Mus musculus Cytoplasmic tyrosine-protein kinase BMX (Bmx)

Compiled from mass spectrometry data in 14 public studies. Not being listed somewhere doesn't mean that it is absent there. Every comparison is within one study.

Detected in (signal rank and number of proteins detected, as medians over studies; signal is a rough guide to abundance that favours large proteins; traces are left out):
bone marrow neutrophils | no. 1100 of 4000 (3 studies, 930 to 2200)
blood myeloid cells | no. 1800 of 6000 (1 study)
lung neutrophils | no. 1500 of 4000 (2 studies, 1000 to 2000)
synovial fluid cells | no. 1700 of 3100 (1 study)
brain endothelial cells | no. 2700 of 5200 (2 studies, 1600 to 3800)
forebrain | no. 4300 of 7600 (1 study)
thoracic aorta | no. 5400 of 7900 (1 study)

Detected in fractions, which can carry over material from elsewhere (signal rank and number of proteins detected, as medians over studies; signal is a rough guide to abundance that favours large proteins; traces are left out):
brain microvessels, microvascular fragments | no. 2300 of 9100 (1 study)

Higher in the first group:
GATA-2 -77 enhancer mutant vs wild type, in FACS-sorted blood progenitor cells from mice: 1.7× (n=3)

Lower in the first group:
Compound 27 Elovl1 inhibitor (5 days) vs vehicle, in cytoplasmic fraction of bone marrow cells from INR leukemic mice co-cultured with bone marrow endothelial cells: 1.9× (n=3)
Compound 27 Elovl1 inhibitor (7 days) vs vehicle, in membrane fraction of bone marrow cells from INR leukemic mice co-cultured with bone marrow endothelial cells: 2.1× (n=3)
Candida albicans infection (5 days) vs PBS injection, in flow-sorted bone marrow neutrophils of adult mice: 1.9× (n=3)

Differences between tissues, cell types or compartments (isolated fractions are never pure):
lung vs liver, ZT10, in Mus musculus nuclear extract: 43× lower (n=3)